Oxylipins in gastrocnemius muscle of endurance-trained adult male F344 rats

Adult male Fischer 344 rats, about six months old, ran on a treadmill five days a week for eight weeks under a progressive protocol set near 70% of maximal oxygen uptake. Gastrocnemius muscle was then collected as frozen powder. Oxylipins were extracted by solid-phase extraction and measured with a targeted LC-MS/MS panel. Oxylipins are signalling lipids made by oxidising polyunsaturated fatty acids through cyclooxygenase, lipoxygenase and cytochrome P450 enzymes, or by non-enzymatic oxidation.

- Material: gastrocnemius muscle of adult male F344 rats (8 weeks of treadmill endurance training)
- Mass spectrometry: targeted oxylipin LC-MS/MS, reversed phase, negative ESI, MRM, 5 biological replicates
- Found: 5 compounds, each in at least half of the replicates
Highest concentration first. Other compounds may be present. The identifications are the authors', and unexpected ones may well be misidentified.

1. 13-HpODE
2. PGE2
3. 13-HODE
4. 9-HODE
5. 12-HETE

Hydroperoxides such as 13-HpODE are unstable and can also form by oxidation during tissue handling, so their levels should be read with caution.